Leishmania donovani LDBPK_340830 Serine/threonine-protein phosphatase

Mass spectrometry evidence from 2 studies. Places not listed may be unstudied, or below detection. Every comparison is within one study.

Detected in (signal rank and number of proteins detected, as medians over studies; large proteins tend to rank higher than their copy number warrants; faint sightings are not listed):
- cultured cells; #3000 of 5600 (1 study)

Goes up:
- 24 h putrescine starvation vs putrescine-supplemented 0 h — Leishmania donovani ornithine decarboxylase deletion (del-odc) promastigotes — 1.4x (n=3)
- 48 h putrescine starvation vs putrescine-supplemented 0 h — Leishmania donovani ornithine decarboxylase deletion (del-odc) promastigotes — 1.4x (n=3)
- 24 h spermidine starvation vs spermidine-supplemented 0 h — Leishmania donovani spermidine synthase deletion (del-spdsyn) promastigotes — 1.6x (n=3)
- 48 h spermidine starvation vs spermidine-supplemented 0 h — Leishmania donovani spermidine synthase deletion (del-spdsyn) promastigotes — 1.3x (n=3)